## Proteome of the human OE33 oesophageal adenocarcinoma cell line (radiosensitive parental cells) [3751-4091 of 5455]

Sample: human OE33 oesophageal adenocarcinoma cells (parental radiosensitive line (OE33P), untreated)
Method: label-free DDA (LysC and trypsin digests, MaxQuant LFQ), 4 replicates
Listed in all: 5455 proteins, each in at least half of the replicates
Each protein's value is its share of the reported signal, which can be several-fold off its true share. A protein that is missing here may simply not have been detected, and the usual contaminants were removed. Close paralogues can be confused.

V-type proton ATPase subunit D (ATP6V1D) [Q9Y5K8]: 15 ppm; Zinc finger CCHC domain-containing protein 3 (ZCCHC3) [Q9NUD5]: 15 ppm; Probable U3 small nucleolar RNA-associated protein 11 (UTP11) [Q9Y3A2]: 15 ppm; Iron-sulfur cluster assembly enzyme ISCU (ISCU) [Q9H1K1]: 15 ppm; mRNA decay activator protein ZFP36L2 (ZFP36L2) [P47974]: 15 ppm; Tonsoku-like protein (TONSL) [Q96HA7]: 15 ppm; Splicing factor, arginine/serine-rich 19 (SCAF1) [Q9H7N4]: 15 ppm, seen in 3 of 4; Ribonuclease H2 subunit A (RNASEH2A) [O75792]: 15 ppm; DCN1-like protein 5 (DCUN1D5) [Q9BTE7]: 15 ppm; SH3KBP1-binding protein 1 (SHKBP1) [Q8TBC3]: 15 ppm; Protein LBH (LBH) [Q53QV2]: 15 ppm; 2-oxoglutarate and iron-dependent oxygenase domain-containing protein 3 (OGFOD3) [Q6PK18]: 15 ppm; Peroxisomal membrane protein PEX13 (PEX13) [Q92968]: 15 ppm; Divergent protein kinase domain 2A (DIPK2A) [Q8NDZ4]: 15 ppm; Polyisoprenoid diphosphate/phosphate phosphohydrolase PLPP6 (PLPP6) [Q8IY26]: 15 ppm; Steroid hormone receptor ERR1 (ESRRA) [P11474]: 15 ppm; Serine/threonine-protein kinase Nek9 (NEK9) [Q8TD19]: 15 ppm; Ferroptosis suppressor protein 1 (AIFM2) [Q9BRQ8]: 15 ppm; Protein OS-9 (OS9) [Q13438]: 15 ppm; Rho GTPase-activating protein 27 (ARHGAP27) [Q6ZUM4]: 15 ppm; Arf-GAP with dual PH domain-containing protein 1 (ADAP1) [O75689]: 15 ppm; COP9 signalosome complex subunit 5 (COPS5) [Q92905]: 15 ppm; Zinc transporter ZIP11 (SLC39A11) [Q8N1S5]: 15 ppm; Immunoglobulin superfamily member 8 (IGSF8) [Q969P0]: 15 ppm; DNA-directed RNA polymerase II subunit RPB7 (POLR2G) [P62487]: 15 ppm; Metastasis-associated in colon cancer protein 1 (MACC1) [Q6ZN28]: 15 ppm; Syntaxin-5 (STX5) [Q13190]: 15 ppm; Phosphatidylinositol 3,4,5-trisphosphate 5-phosphatase 2 (INPPL1) [O15357]: 15 ppm; Protein zwilch homolog (ZWILCH) [Q9H900]: 15 ppm; tRNA (guanosine(18)-2'-O)-methyltransferase TARBP1 (TARBP1) [Q13395]: 15 ppm.
Mitotic spindle assembly checkpoint protein MAD1 (MAD1L1) [Q9Y6D9]: 15 ppm; Cytochrome c oxidase assembly factor 7 (COA7) [Q96BR5]: 15 ppm; MAP7 domain-containing protein 1 (MAP7D1) [Q3KQU3]: 15 ppm; 14 kDa phosphohistidine phosphatase (PHPT1) [Q9NRX4]: 15 ppm; 2-oxoisovalerate dehydrogenase subunit alpha, mitochondrial (BCKDHA) [P12694]: 15 ppm; Peroxisomal biogenesis factor 19 (PEX19/DCAF8) [P40855]: 15 ppm; PRA1 family protein 3 (ARL6IP5) [O75915]: 15 ppm; Alpha-N-acetylglucosaminidase (NAGLU) [P54802]: 15 ppm; Retinoic acid receptor RXR-beta (RXRB) [P28702]: 15 ppm; Immediate early response 3-interacting protein 1 (IER3IP1) [Q9Y5U9]: 15 ppm; NADH dehydrogenase [ubiquinone] 1 beta subcomplex subunit 6 (NDUFB6) [O95139]: 15 ppm; Zinc finger MIZ domain-containing protein 2 (ZMIZ2) [Q8NF64]: 15 ppm, seen in 3 of 4; Podocalyxin (PODXL) [O00592]: 15 ppm; Beta-1,4-galactosyltransferase 1 (B4GALT1) [P15291]: 15 ppm; E3 ubiquitin-protein ligase Midline-1 (MID1) [O15344]: 15 ppm; Striatin-4 (STRN4) [Q9NRL3]: 15 ppm; DnaJ homolog subfamily C member 5 (DNAJC5) [Q9H3Z4]: 15 ppm; Tumor necrosis factor alpha-induced protein 3 (TNFAIP3) [P21580]: 15 ppm; Kinetochore protein Spc25 (SPC25) [Q9HBM1]: 15 ppm; Zinc finger protein 593 (ZNF593) [O00488]: 15 ppm; Cell division cycle-associated protein 7 (CDCA7) [Q9BWT1]: 15 ppm; Charged multivesicular body protein 3 (CHMP3) [Q9Y3E7]: 15 ppm, seen in 3 of 4; Pyruvate dehydrogenase protein X component, mitochondrial (PDHX) [O00330]: 15 ppm; Serum response factor-binding protein 1 (SRFBP1) [Q8NEF9]: 15 ppm; Iduronate 2-sulfatase (IDS) [P22304]: 15 ppm; Ubiquitin-conjugating enzyme E2 variant 3 (UEVLD) [Q8IX04]: 15 ppm; Bis(5'-nucleosyl)-tetraphosphatase [asymmetrical] (NUDT2) [P50583]: 15 ppm; Syntaxin-6 (STX6) [O43752]: 15 ppm; Synergin gamma (SYNRG) [Q9UMZ2]: 15 ppm; Profilin (PFN2) [C9J0J7]: 15 ppm.
Peptidyl-prolyl cis-trans isomerase H (PPIH) [O43447]: 15 ppm; Cap-specific mRNA (nucleoside-2'-O-)-methyltransferase 2 (CMTR2) [Q8IYT2]: 15 ppm; Epidermal growth factor receptor kinase substrate 8 (EPS8) [Q12929]: 15 ppm; Smad nuclear-interacting protein 1 (SNIP1) [Q8TAD8]: 15 ppm; Glutaredoxin-related protein 5, mitochondrial (GLRX5) [Q86SX6]: 15 ppm; Trafficking protein particle complex subunit 5 (TRAPPC5) [Q8IUR0]: 15 ppm, seen in 3 of 4; Plakophilin-4 (PKP4) [Q99569]: 15 ppm; Acyl-coenzyme A thioesterase MBLAC2 (MBLAC2) [Q68D91]: 15 ppm; Glutamyl-tRNA(Gln) amidotransferase subunit A, mitochondrial (QRSL1) [Q9H0R6]: 15 ppm; Formin-binding protein 1-like (FNBP1L) [Q5T0N5]: 15 ppm; Solute carrier family 35 member F2 (SLC35F2) [Q8IXU6]: 15 ppm; CCR4-NOT transcription complex subunit 7 (CNOT7) [Q9UIV1]: 14 ppm; Transcription initiation factor TFIID subunit 2 (TAF2) [Q6P1X5]: 14 ppm; Zinc finger CCCH-type with G patch domain-containing protein (ZGPAT) [Q8N5A5]: 14 ppm; Pre-mRNA-splicing factor ISY1 homolog (ISY1) [Q9ULR0]: 14 ppm; Dihydroxyacetone phosphate acyltransferase (GNPAT) [O15228]: 14 ppm; CTD small phosphatase-like protein 2 (CTDSPL2) [Q05D32]: 14 ppm; Cell migration-inducing and hyaluronan-binding protein (CEMIP) [Q8WUJ3]: 14 ppm; VIP36-like protein (LMAN2L) [Q9H0V9]: 14 ppm; NADH dehydrogenase [ubiquinone] 1 alpha subcomplex subunit 2 (NDUFA2) [O43678]: 14 ppm; Nuclear cap-binding protein subunit 3 (NCBP3) [Q53F19]: 14 ppm; Endoplasmic reticulum membrane protein complex subunit 7 (EMC7) [Q9NPA0]: 14 ppm; Ubiquitin-conjugating enzyme E2 variant 2 (UBE2V2) [Q15819]: 14 ppm; Leucine-rich repeat flightless-interacting protein 2 (LRRFIP2) [Q9Y608]: 14 ppm; Inositol 1,4,5-trisphosphate receptor-interacting protein (ITPRIP) [Q8IWB1]: 14 ppm, seen in 3 of 4; Apoptosis-associated speck-like protein containing a CARD (PYCARD) [Q9ULZ3]: 14 ppm; GTPase NRas (NRAS) [P01111]: 14 ppm; Tubulointerstitial nephritis antigen-like (TINAGL1) [Q9GZM7]: 14 ppm; Charged multivesicular body protein 2b (CHMP2B) [Q9UQN3]: 14 ppm; 2-amino-3-ketobutyrate coenzyme A ligase, mitochondrial (GCAT) [O75600]: 14 ppm.
Folylpolyglutamate synthase, mitochondrial (FPGS) [Q05932]: 14 ppm; Solute carrier organic anion transporter family member 4A1 (SLCO4A1) [Q96BD0]: 14 ppm; Isobutyryl-CoA dehydrogenase, mitochondrial (ACAD8) [Q9UKU7]: 14 ppm; Phosphatidylserine synthase 2 (PTDSS2) [Q9BVG9]: 14 ppm; Arfaptin-2 (ARFIP2) [P53365]: 14 ppm; Low-density lipoprotein receptor-related protein 10 (LRP10) [Q7Z4F1]: 14 ppm; Serine/threonine-protein phosphatase 6 regulatory ankyrin repeat subunit A (ANKRD28) [O15084]: 14 ppm, seen in 3 of 4; Protein DDI1 homolog 2 (DDI2) [Q5TDH0]: 14 ppm; General transcription factor IIH subunit 2-like protein (GTF2H2C/GTF2H2) [Q6P1K8]: 14 ppm; Sin3 histone deacetylase corepressor complex component SDS3 (SUDS3) [Q9H7L9]: 14 ppm; Carnitine O-palmitoyltransferase 2, mitochondrial (CPT2) [P23786]: 14 ppm; Scavenger receptor class B member 1 (SCARB1) [Q8WTV0]: 14 ppm; Protein CIP2A (CIP2A) [Q8TCG1]: 14 ppm; Collagen alpha-1(XVIII) chain (COL18A1) [P39060]: 14 ppm; Coiled-coil domain-containing protein 9 (CCDC9) [Q9Y3X0]: 14 ppm; Protein-L-histidine N-pros-methyltransferase (METTL9) [Q9H1A3]: 14 ppm; Armadillo repeat-containing protein 1 (ARMC1) [Q9NVT9]: 14 ppm; Tax1-binding protein 1 (TAX1BP1) [Q86VP1]: 14 ppm; RNA-binding motif, single-stranded-interacting protein 1 (RBMS1) [P29558]: 14 ppm; RNA polymerase I-specific transcription initiation factor RRN3 (RRN3) [Q9NYV6]: 14 ppm; Cyclin-Y-like protein 1 (CCNYL1) [Q8N7R7]: 14 ppm; Structural maintenance of chromosomes protein 6 (SMC6) [Q96SB8]: 14 ppm; Menin (MEN1) [O00255]: 14 ppm; Poly(ADP-ribose) glycohydrolase (PARG) [Q86W56]: 14 ppm; Large ribosomal subunit protein mL51 (MRPL51) [Q4U2R6]: 14 ppm, seen in 3 of 4; Selenocysteine-specific elongation factor (EEFSEC) [P57772]: 14 ppm; UDP-N-acetylhexosamine pyrophosphorylase-like protein 1 (UAP1L1) [Q3KQV9]: 14 ppm; Transmembrane protein 161A (TMEM161A) [Q9NX61]: 14 ppm; AKT-interacting protein (AKTIP) [Q9H8T0]: 14 ppm; Geranylgeranyl transferase type-1 subunit beta (PGGT1B) [P53609]: 14 ppm, seen in 3 of 4.
Guanosine-3',5'-bis(diphosphate) 3'-pyrophosphohydrolase MESH1 (HDDC3) [Q8N4P3]: 14 ppm; WAS/WASL-interacting protein family member 2 (WIPF2) [Q8TF74]: 14 ppm; COMM domain-containing protein 10 (COMMD10) [Q9Y6G5]: 14 ppm; MICOS complex subunit MIC25 (CHCHD6) [Q9BRQ6]: 14 ppm; Ephrin type-B receptor 2 (EPHB2) [P29323]: 14 ppm; Integrator complex subunit 9 (INTS9) [Q9NV88]: 14 ppm; Aurora kinase B (AURKB) [Q96GD4]: 14 ppm, seen in 3 of 4; Death-associated protein 1 (DAP) [P51397]: 14 ppm; Sodium/hydrogen exchanger 7 (SLC9A7) [Q96T83]: 14 ppm, seen in 3 of 4; Polypeptide N-acetylgalactosaminyltransferase 1 (GALNT1) [Q10472]: 14 ppm; MICOS complex subunit MIC10 (MICOS10) [Q5TGZ0]: 14 ppm; Nuclear receptor coactivator 3 (NCOA3) [Q9Y6Q9]: 14 ppm; Dual specificity mitogen-activated protein kinase kinase 7 (MAP2K7) [O14733]: 14 ppm; Galectin-8 (LGALS8) [O00214]: 14 ppm; Proton-coupled zinc antiporter SLC30A5 (SLC30A5) [Q8TAD4]: 14 ppm; Endoglin (ENG) [P17813]: 14 ppm; SH3 domain-containing kinase-binding protein 1 (SH3KBP1) [Q96B97]: 14 ppm; Secretory carrier-associated membrane protein 1 (SCAMP1) [O15126]: 14 ppm; FERM domain-containing protein 8 (FRMD8) [Q9BZ67]: 14 ppm; Ragulator complex protein LAMTOR3 (LAMTOR3) [Q9UHA4]: 14 ppm, seen in 3 of 4; Trafficking protein particle complex subunit 1 (TRAPPC1) [Q9Y5R8]: 14 ppm; Tyrosine-protein phosphatase non-receptor type 9 (PTPN9) [P43378]: 14 ppm; DNA oxidative demethylase ALKBH2 (ALKBH2) [Q6NS38]: 14 ppm; Branched-chain alpha-ketoacid dehydrogenase kinase (BCKDK) [O14874]: 14 ppm; Mitochondrial ribonuclease P catalytic subunit (PRORP) [O15091]: 14 ppm; Mannose-P-dolichol utilization defect 1 protein (MPDU1) [O75352]: 13 ppm; Oxidation resistance protein 1 (OXR1) [Q8N573]: 13 ppm; Palmitoyltransferase ZDHHC5 (ZDHHC5) [Q9C0B5]: 13 ppm; Lysine-specific demethylase RSBN1L (RSBN1L) [Q6PCB5]: 13 ppm; CCR4-NOT transcription complex subunit 11 (CNOT11) [Q9UKZ1]: 13 ppm.
Selenoprotein F (SELENOF) [O60613]: 13 ppm; Cytochrome b-245 chaperone 1 (CYBC1) [Q9BQA9]: 13 ppm, seen in 3 of 4; Retinoblastoma-binding protein 5 (RBBP5) [Q15291]: 13 ppm; Mediator of RNA polymerase II transcription subunit 20 (MED20) [Q9H944]: 13 ppm; E3 ubiquitin-protein ligase TRIM65 (TRIM65) [Q6PJ69]: 13 ppm; Remodeling and spacing factor 1 (RSF1) [Q96T23]: 13 ppm; Myc-associated zinc finger protein (MAZ) [P56270]: 13 ppm; Major facilitator superfamily domain-containing protein 10 (MFSD10) [Q14728]: 13 ppm, seen in 3 of 4; ADP-ribosylation factor GTPase-activating protein 1 (ARFGAP1) [Q8N6T3]: 13 ppm; NADH-ubiquinone oxidoreductase chain 4 (MT-ND4) [P03905]: 13 ppm, seen in 3 of 4; GEM-interacting protein (GMIP) [Q9P107]: 13 ppm; Integrator complex subunit 11 (INTS11) [Q5TA45]: 13 ppm; Mitochondrial import inner membrane translocase subunit Tim17-A (TIMM17A) [Q99595]: 13 ppm; EPM2A-interacting protein 1 (EPM2AIP1) [Q7L775]: 13 ppm; Serine/threonine-protein phosphatase 2A catalytic subunit alpha isoform (PPP2CA) [P67775]: 13 ppm; Dihydropteridine reductase (QDPR) [P09417]: 13 ppm; Neuropilin-1 (NRP1) [O14786]: 13 ppm; Endonuclease/exonuclease/phosphatase family domain-containing protein 1 (EEPD1) [Q7L9B9]: 13 ppm, seen in 3 of 4; UAP56-interacting factor (FYTTD1) [Q96QD9]: 13 ppm, seen in 3 of 4; Myocyte-specific enhancer factor 2D (MEF2D) [Q14814]: 13 ppm; Eukaryotic translation initiation factor 4 gamma 3 (EIF4G3) [O43432]: 13 ppm; Protein LSM14 homolog B (LSM14B) [Q9BX40]: 13 ppm; Gamma-secretase subunit PEN-2 (PSENEN) [Q9NZ42]: 13 ppm; MHC class II regulatory factor RFX1 (RFX1/RFX3) [P22670]: 13 ppm; Isochorismatase domain-containing protein 2 (ISOC2) [Q96AB3]: 13 ppm; Protein regulator of cytokinesis 1 (PRC1) [O43663]: 13 ppm; Cytochrome P450 20A1 (CYP20A1) [Q6UW02]: 13 ppm; MAP/microtubule affinity-regulating kinase 3 (MARK3) [P27448]: 13 ppm; Solute carrier family 25 member 32 (SLC25A32) [Q9H2D1]: 13 ppm; E3 ubiquitin-protein ligase RNF170 (RNF170) [Q96K19]: 13 ppm.
Ubiquinol-cytochrome c reductase complex assembly factor 2 (UQCC2) [Q9BRT2]: 13 ppm; Acyl-coenzyme A thioesterase 1 (ACOT1/ACOT2) [Q86TX2]: 13 ppm; Glutathione peroxidase 1 (GPX1) [P07203]: 13 ppm; Serine--tRNA ligase, mitochondrial (SARS2) [Q9NP81]: 13 ppm; Integrin beta-6 (ITGB6) [P18564]: 13 ppm, seen in 2 of 4; Fibronectin type-III domain-containing protein 3A (FNDC3A) [Q9Y2H6]: 13 ppm; Zinc finger protein 142 (ZNF142) [P52746]: 13 ppm; Elongin-A (ELOA) [Q14241]: 13 ppm; Ribonuclease T2 (RNASET2) [O00584]: 13 ppm; Serine/threonine-protein kinase Nek7 (NEK7) [Q8TDX7]: 13 ppm; Cytoplasmic tRNA 2-thiolation protein 1 (CTU1) [Q7Z7A3]: 13 ppm; Peroxisomal targeting signal 1 receptor (PEX5) [P50542]: 13 ppm; Serine/threonine-protein kinase MRCK beta (CDC42BPB) [Q9Y5S2]: 13 ppm; Zinc finger CCCH domain-containing protein 13 (ZC3H13) [Q5T200]: 13 ppm; GTP-binding protein 10 (GTPBP10) [A4D1E9]: 13 ppm; Phosphatidylinositol 3,4,5-trisphosphate 5-phosphatase 1 (INPP5D) [Q92835]: 13 ppm; Signal-transducing adaptor protein 2 (STAP2) [Q9UGK3]: 13 ppm, seen in 3 of 4; Partner of Y14 and mago (PYM1) [Q9BRP8]: 13 ppm; C1GALT1-specific chaperone 1 (C1GALT1C1) [Q96EU7]: 13 ppm; Proline-rich protein PRCC (PRCC) [Q92733]: 13 ppm; Acetyl-coenzyme A synthetase, cytoplasmic (ACSS2) [Q9NR19]: 13 ppm; Condensin-2 complex subunit H2 (NCAPH2) [Q6IBW4]: 13 ppm, seen in 3 of 4; Cystine/glutamate transporter (SLC7A11) [Q9UPY5]: 13 ppm; Alpha-(1,6)-fucosyltransferase (FUT8) [Q9BYC5]: 13 ppm; Ankyrin repeat and SAM domain-containing protein 1A (ANKS1A) [Q92625]: 13 ppm; Retrotransposon Gag-like protein 8C (RTL8C/RTL8A/RTL8B) [A6ZKI3]: 13 ppm; Large ribosomal subunit protein bL35m (MRPL35) [Q9NZE8]: 13 ppm, seen in 3 of 4; Translocating chain-associated membrane protein 2 (TRAM2) [Q15035]: 13 ppm; Probable JmjC domain-containing histone demethylation protein 2C (JMJD1C) [Q15652]: 13 ppm; SLC35A4 upstream open reading frame protein (SLC35A4) [L0R6Q1]: 13 ppm.
Probable E3 ubiquitin-protein ligase DTX2 (DTX2) [Q86UW9]: 13 ppm, seen in 3 of 4; HIRA-interacting protein 3 (HIRIP3) [Q9BW71]: 13 ppm; Ras association domain-containing protein 7 (RASSF7) [Q02833]: 13 ppm, seen in 3 of 4; G2 and S phase-expressed protein 1 (GTSE1) [Q9NYZ3]: 13 ppm; Sorting nexin-30 (SNX30) [Q5VWJ9]: 13 ppm; Exocyst complex component 6 (EXOC6) [Q8TAG9]: 13 ppm; Peptidyl-prolyl cis-trans isomerase NIMA-interacting 4 (PIN4) [Q9Y237]: 13 ppm; COX assembly mitochondrial protein 2 homolog (CMC2) [Q9NRP2]: 13 ppm; Putative GTP-binding protein 6 (GTPBP6) [O43824]: 13 ppm; Transcription initiation factor TFIID subunit 7 (TAF7) [Q15545]: 13 ppm; Axin interactor, dorsalization-associated protein (AIDA) [Q96BJ3]: 13 ppm, seen in 3 of 4; Maestro heat-like repeat-containing protein family member 1 (MROH1) [Q8NDA8]: 13 ppm; ETS homologous factor (EHF) [Q9NZC4]: 13 ppm, seen in 3 of 4; Chromatin assembly factor 1 subunit B (CHAF1B) [Q13112]: 13 ppm; Protein disulfide isomerase CRELD2 (CRELD2) [Q6UXH1]: 13 ppm; RNA-binding protein 6 (RBM6) [P78332]: 13 ppm; Prostasin (PRSS8) [Q16651]: 13 ppm; MAU2 chromatid cohesion factor homolog (MAU2) [Q9Y6X3]: 13 ppm; Nonsense-mediated mRNA decay factor SMG5 (SMG5) [Q9UPR3]: 13 ppm; GDP-fucose transporter 1 (SLC35C1) [Q96A29]: 13 ppm; Ras-related protein Rap-1A (RAP1A) [P62834]: 13 ppm; COP9 signalosome complex subunit 7a (COPS7A) [Q9UBW8]: 13 ppm, seen in 3 of 4; Anion exchange protein 2 (SLC4A2) [P04920]: 13 ppm; Mitotic checkpoint serine/threonine-protein kinase BUB1 beta (BUB1B) [O60566]: 13 ppm; Endoplasmic reticulum mannosyl-oligosaccharide 1,2-alpha-mannosidase (MAN1B1) [Q9UKM7]: 13 ppm; Threonylcarbamoyladenosine tRNA methylthiotransferase (CDKAL1) [Q5VV42]: 13 ppm; F-BAR domain only protein 2 (FCHO2) [Q0JRZ9]: 13 ppm; Gem-associated protein 6 (GEMIN6) [Q8WXD5]: 13 ppm; Pre-rRNA-processing protein TSR2 homolog (TSR2) [Q969E8]: 13 ppm; E3 ubiquitin-protein ligase RNF169 (RNF169) [Q8NCN4]: 13 ppm.
Target of Myb1 membrane trafficking protein (TOM1) [O60784]: 12 ppm; ATPase family gene 2 protein homolog A (AFG2A) [Q8NB90]: 12 ppm; Membralin (TMEM259) [Q4ZIN3]: 12 ppm; 3-keto-steroid reductase/17-beta-hydroxysteroid dehydrogenase 7 (HSD17B7) [P56937]: 12 ppm; Autophagy protein 5 (ATG5) [Q9H1Y0]: 12 ppm; Gasdermin-A (GSDMA) [Q96QA5]: 12 ppm; Xaa-Pro aminopeptidase 3 (XPNPEP3) [Q9NQH7]: 12 ppm, seen in 3 of 4; Transmembrane protein 101 (TMEM101) [Q96IK0]: 12 ppm, seen in 3 of 4; Pleckstrin homology domain-containing family A member 6 (PLEKHA6) [Q9Y2H5]: 12 ppm; WD repeat-containing protein 76 (WDR76) [Q9H967]: 12 ppm; N-terminal Xaa-Pro-Lys N-methyltransferase 1 (NTMT1) [Q9BV86]: 12 ppm; Small ribosomal subunit protein uS12m (MRPS12) [O15235]: 12 ppm; Mitogen-activated protein kinase kinase kinase kinase 5 (MAP4K5) [Q9Y4K4]: 12 ppm; Solute carrier family 35 member E1 (SLC35E1) [Q96K37]: 12 ppm; Exocyst complex component 8 (EXOC8) [Q8IYI6]: 12 ppm; Protein jagunal homolog 1 (JAGN1) [Q8N5M9]: 12 ppm; Endoplasmic reticulum lectin 1 (ERLEC1) [Q96DZ1]: 12 ppm; Molybdopterin synthase catalytic subunit (MOCS2) [O96007]: 12 ppm; FHF complex subunit HOOK interacting protein 2A (FHIP2A) [Q5W0V3]: 12 ppm; Fatty acyl-CoA reductase 2 (FAR2) [Q96K12]: 12 ppm; Exocyst complex component 1 (EXOC1) [Q9NV70]: 12 ppm, seen in 3 of 4; Small EDRK-rich factor 2 (SERF2) [P84101]: 12 ppm; Large ribosomal subunit protein mL42 (MRPL42) [Q9Y6G3]: 12 ppm; GRIP and coiled-coil domain-containing protein 2 (GCC2) [Q8IWJ2]: 12 ppm; Integrator complex subunit 6 (INTS6) [Q9UL03]: 12 ppm; 5'-3' exoribonuclease 1 (XRN1) [Q8IZH2]: 12 ppm; Kinesin-like protein KIF3A (KIF3A) [Q9Y496]: 12 ppm; Kelch-like protein 36 (KLHL36) [Q8N4N3]: 12 ppm; PALM2-AKAP2 fusion protein (PALM2AKAP2) [Q9Y2D5]: 12 ppm; N-myc-interactor (NMI) [Q13287]: 12 ppm.
Protein LTV1 homolog (LTV1) [Q96GA3]: 12 ppm; Transforming acidic coiled-coil-containing protein 2 (TACC2) [O95359]: 12 ppm; Enhancer of mRNA-decapping protein 3 (EDC3) [Q96F86]: 12 ppm; EKC/KEOPS complex subunit LAGE3 (LAGE3) [Q14657]: 12 ppm; Copper chaperone for superoxide dismutase (CCS) [O14618]: 12 ppm; Sorting nexin-15 (SNX15) [Q9NRS6]: 12 ppm; Probable bifunctional dTTP/UTP pyrophosphatase/methyltransferase protein (ASMTL) [O95671]: 12 ppm; Protein ECT2 (ECT2) [Q9H8V3]: 12 ppm, seen in 3 of 4; Myotubularin (MTM1) [Q13496]: 12 ppm; Beta-centractin (ACTR1B) [P42025]: 12 ppm; Protein FAM98C (FAM98C) [Q17RN3]: 12 ppm; Gamma-aminobutyric acid receptor-associated protein-like 2 (GABARAPL2) [P60520]: 12 ppm; Polyhomeotic-like protein 2 (PHC2) [Q8IXK0]: 12 ppm; Zinc-regulated GTPase metalloprotein activator 1A (ZNG1A/ZNG1B/ZNG1E/…) [Q9BRT8]: 12 ppm; Tyrosine-protein phosphatase non-receptor type 2 (PTPN2) [P17706]: 12 ppm; Rhomboid domain-containing protein 2 (RHBDD2) [Q6NTF9]: 12 ppm; GTP-binding protein 1 (GTPBP1) [O00178]: 12 ppm, seen in 3 of 4; Transmembrane protein 70, mitochondrial (TMEM70) [Q9BUB7]: 12 ppm; Serine/threonine-protein kinase TAO2 (TAOK2) [Q9UL54]: 12 ppm; CCR4-NOT transcription complex subunit 10 (CNOT10) [Q9H9A5]: 12 ppm; Histone-lysine N-methyltransferase EHMT1 (EHMT1) [Q9H9B1]: 12 ppm; Cystatin-C (CST3) [P01034]: 12 ppm; Thioredoxin domain-containing protein 15 (TXNDC15) [Q96J42]: 12 ppm; Vesicle transport protein SFT2C (SFT2D3) [Q587I9]: 12 ppm; Integral membrane protein 2B (ITM2B) [Q9Y287]: 12 ppm, seen in 3 of 4; Uncharacterized protein FAM241A (FAM241A) [Q8N8J7]: 12 ppm; Cysteine-rich tail protein 1 (CYSRT1) [A8MQ03]: 12 ppm; Ribonuclease P protein subunit p25 (RPP25) [Q9BUL9]: 12 ppm; Putative ATP-dependent RNA helicase DHX57 (DHX57) [Q6P158]: 12 ppm; Acyl-coenzyme A thioesterase 13 (ACOT13) [Q9NPJ3]: 12 ppm.
Mitochondrial import inner membrane translocase subunit Tim8 B (TIMM8B) [Q9Y5J9]: 12 ppm, seen in 3 of 4; Nucleolar protein 8 (NOL8) [Q76FK4]: 12 ppm; Ragulator complex protein LAMTOR1 (LAMTOR1) [Q6IAA8]: 12 ppm; Ras-related protein Rab-12 (RAB12) [Q6IQ22]: 12 ppm; Mitochondrial potassium channel (CCDC51) [Q96ER9]: 12 ppm; Mediator of RNA polymerase II transcription subunit 27 (MED27) [Q6P2C8]: 12 ppm; Large ribosomal subunit protein bL21m (MRPL21) [Q7Z2W9]: 12 ppm; Mitogen-activated protein kinase 13 (MAPK13) [O15264]: 12 ppm; BOS complex subunit NOMO1 (NOMO1) [Q15155]: 12 ppm; Ribosomal protein S6 kinase alpha-3 (RPS6KA3) [P51812]: 12 ppm; Mediator of RNA polymerase II transcription subunit 19 (MED19) [A0JLT2]: 12 ppm; Rho GTPase-activating protein 35 (ARHGAP35) [Q9NRY4]: 12 ppm; Zinc finger protein 316 (ZNF316) [A6NFI3]: 12 ppm; Lysosomal-associated transmembrane protein 4B (LAPTM4B) [Q86VI4]: 12 ppm, seen in 3 of 4; Carbonyl reductase [NADPH] 3 (CBR3) [O75828]: 12 ppm; Sialate O-acetylesterase (SIAE) [Q9HAT2]: 12 ppm; m-AAA protease-interacting protein 1, mitochondrial (MAIP1) [Q8WWC4]: 12 ppm; Elongation factor-like GTPase 1 (EFL1) [Q7Z2Z2]: 12 ppm; FUN14 domain-containing protein 2 (FUNDC2) [Q9BWH2]: 12 ppm; Non-homologous end-joining factor 1 (NHEJ1) [Q9H9Q4]: 12 ppm; Protein arginine N-methyltransferase 7 (PRMT7) [Q9NVM4]: 12 ppm; Protein-associating with the carboxyl-terminal domain of ezrin (SCYL3) [Q8IZE3]: 12 ppm; Sphingomyelin phosphodiesterase 2 (SMPD2) [O60906]: 12 ppm; Large ribosomal subunit protein uL16m (MRPL16) [Q9NX20]: 12 ppm; Bifunctional arginine demethylase and lysyl-hydroxylase JMJD6 (JMJD6) [Q6NYC1]: 12 ppm; B-cell CLL/lymphoma 7 protein family member C (BCL7C) [Q8WUZ0]: 12 ppm, seen in 3 of 4; Ubiquitin thioesterase otulin (OTULIN) [Q96BN8]: 12 ppm, seen in 3 of 4; Serine/arginine-rich splicing factor 4 (SRSF4) [Q08170]: 12 ppm; ELKS/Rab6-interacting/CAST family member 1 (ERC1) [Q8IUD2]: 12 ppm; Probable ATP-dependent RNA helicase DDX60-like (DDX60L) [Q5H9U9]: 12 ppm.
40-kDa huntingtin-associated protein (F8A1) [P23610]: 12 ppm; Histone H1.4 (H1-4) [P10412]: 12 ppm; Tsukushi (TSKU) [Q8WUA8]: 12 ppm, seen in 3 of 4; Oxysterol-binding protein-related protein 2 (OSBPL2) [Q9H1P3]: 12 ppm; PTB domain-containing engulfment adapter protein 1 (GULP1) [Q9UBP9]: 12 ppm; Mitogen-activated protein kinase kinase kinase 4 (MAP3K4) [Q9Y6R4]: 12 ppm; Dol-P-Man:Man(7)GlcNAc(2)-PP-Dol alpha-1,6-mannosyltransferase (ALG12) [Q9BV10]: 12 ppm; Putative pre-mRNA-splicing factor ATP-dependent RNA helicase DHX32 (DHX32) [Q7L7V1]: 12 ppm; Zinc finger and BTB domain-containing protein 7B (ZBTB7B) [O15156]: 12 ppm, seen in 3 of 4; POU domain, class 2, transcription factor 1 (POU2F1) [P14859]: 12 ppm; tRNA pseudouridine synthase-like 1 (PUSL1) [Q8N0Z8]: 12 ppm.